Title: ECM3 (Protein ECM3) in Saccharomyces cerevisiae

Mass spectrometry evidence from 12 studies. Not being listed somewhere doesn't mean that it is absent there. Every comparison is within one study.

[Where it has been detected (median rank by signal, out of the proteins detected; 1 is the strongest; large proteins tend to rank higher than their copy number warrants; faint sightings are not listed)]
- cultured cells | #2200 of 4000 (4 studies, 1900 to 2300)

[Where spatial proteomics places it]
- endoplasmic reticulum | yeast cells

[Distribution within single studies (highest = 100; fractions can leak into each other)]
- fractions of cultured cells: ER membranes, Rtn1 immunoisolation 100, carbonate-washed membranes 29, crude membranes 12, whole 6

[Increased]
- Saccharomyces cerevisiae cells | 2 h recovery vs YPE growth, wild type | 1.5-fold (n=3)

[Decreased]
- clarified lysate of Saccharomyces cerevisiae BY4742 cells from log-phase culture | desiccated and rehydrated soluble fraction vs total lysate | 2.2-fold (n=3)

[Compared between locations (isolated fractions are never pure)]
- Saccharomyces cerevisiae cells expressing Elo3 bait grown in SCD complete medium | Elo3-isolated ER membranes vs whole cell lysate | 16-fold higher (n=3)
- Saccharomyces cerevisiae cells expressing Rtn1 bait grown in SCD complete medium | Rtn1-isolated ER membranes vs whole cell lysate | 15-fold higher (n=3)

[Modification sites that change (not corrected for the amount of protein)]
- S291 phosphorylation (Q99252): Saccharomyces cerevisiae cells grown in SD medium | 8 days of starvation vs exponential growth, both untreated | 4.8-fold lower (n=3)
- S291 phosphorylation (Q99252): Saccharomyces cerevisiae BY4741 cells | starvation vs exponential growth | 5.7-fold lower (n=2)
- S300 phosphorylation (Q99252): Saccharomyces cerevisiae cells grown in SD medium | 8 days of starvation vs exponential growth, both untreated | 2.7-fold lower (n=3)
- S300 phosphorylation (Q99252): Saccharomyces cerevisiae cells grown in SD medium | heat shock vs exponential growth, both untreated | 1.6-fold higher (n=3)
- S300 phosphorylation (Q99252): Saccharomyces cerevisiae wild-type cells grown in synthetic dextrose complete medium | nitrogen starvation vs exponential growth, wild type | 1.8-fold higher (n=6)
- S303 phosphorylation (Q99252): Saccharomyces cerevisiae BY4741 cells | starvation vs exponential growth | 5.1-fold lower (n=2)
- S312 phosphorylation (Q99252): Saccharomyces cerevisiae cells grown in synthetic dextrose complete medium | rim15 deletion vs wild type, both treated with rapamycin for 1 h | 3.1-fold lower (n=3)
- S312 phosphorylation (Q99252): Saccharomyces cerevisiae cells grown in SD medium | heat shock vs exponential growth, both untreated | 2.5-fold higher (n=3)
- S312 phosphorylation (Q99252): Saccharomyces cerevisiae wild-type cells grown in synthetic dextrose complete medium | nitrogen starvation vs exponential growth, wild type | 1.6-fold lower (n=6)
- S312 phosphorylation (Q99252): Saccharomyces cerevisiae BY4741 cells | starvation vs exponential growth | 4.3-fold lower (n=2)
- S316 phosphorylation (Q99252): Saccharomyces cerevisiae cells grown in synthetic dextrose complete medium | rapamycin for 1 h vs untreated, in npr1 deletion cells | 1.6-fold higher (n=3)
- S316 phosphorylation (Q99252): Saccharomyces cerevisiae cells grown in SD medium | 8 days of starvation vs exponential growth, both untreated | 9.6-fold lower (n=3)
- S316 phosphorylation (Q99252): Saccharomyces cerevisiae BY4741 cells | starvation vs exponential growth | 6.9-fold lower (n=2)
- S319 phosphorylation (Q99252): Saccharomyces cerevisiae BY4741 cells | starvation vs exponential growth | 5.9-fold lower (n=2)
- S338 phosphorylation (Q99252): Saccharomyces cerevisiae cells grown in SD medium | 8 days of starvation vs exponential growth, both untreated | 3.2-fold lower (n=3)
- S338 phosphorylation (Q99252): Saccharomyces cerevisiae cells grown in SD medium | heat shock vs exponential growth, both untreated | 2.2-fold higher (n=3)
- S338 phosphorylation (Q99252): Saccharomyces cerevisiae BY4741 cells | starvation vs exponential growth | 4-fold lower (n=2)
- S350 phosphorylation (Q99252): Saccharomyces cerevisiae BY4741 cells | starvation vs exponential growth | 4-fold lower (n=2)
- S353 phosphorylation (Q99252): Saccharomyces cerevisiae BY4741 cells | starvation vs exponential growth | 9.5-fold lower (n=2)
- T314 phosphorylation (Q99252): Saccharomyces cerevisiae cells grown in SD medium | heat shock vs exponential growth, both untreated | 6.5-fold higher (n=3)
- T381 phosphorylation (Q99252): Saccharomyces cerevisiae BY4741 cells | starvation vs exponential growth | quantified only in Exponential (n=2)
- T389 and/or S395 phosphorylation (Q99252): Saccharomyces cerevisiae wild-type cells grown in synthetic dextrose complete medium | nitrogen starvation vs exponential growth, wild type | 1.6-fold lower (n=6)